== Ribosomal large subunit pseudouridine synthase B (rluB), Pseudomonas aeruginosa ==

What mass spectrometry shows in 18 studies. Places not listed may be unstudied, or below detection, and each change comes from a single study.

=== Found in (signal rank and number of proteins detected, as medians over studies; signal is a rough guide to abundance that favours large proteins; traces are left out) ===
* cultured cells (Pseudomonas aeruginosa with Pseudomonas phage phiKZ) | no. 180 of 3000 (2 studies, 110 to 250)
* intracellular in epithelial cells (Pseudomonas aeruginosa with Homo sapiens) | no. 1000 of 4200 (1 study)
* cultured cells | no. 830 of 2800 (13 studies, middle half 470 to 950)
* cultured cells (Pseudomonas aeruginosa with Pseudomonas phage WCHPA-P1) | no. 2000 of 3400 (1 study)

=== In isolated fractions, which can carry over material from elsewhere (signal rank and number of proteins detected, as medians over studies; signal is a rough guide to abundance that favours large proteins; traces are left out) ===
* cultured cells, extracellular vesicles | no. 220 of 1500 (2 studies, 200 to 240)
* cultured cells, soluble fraction | no. 600 of 2200 (1 study)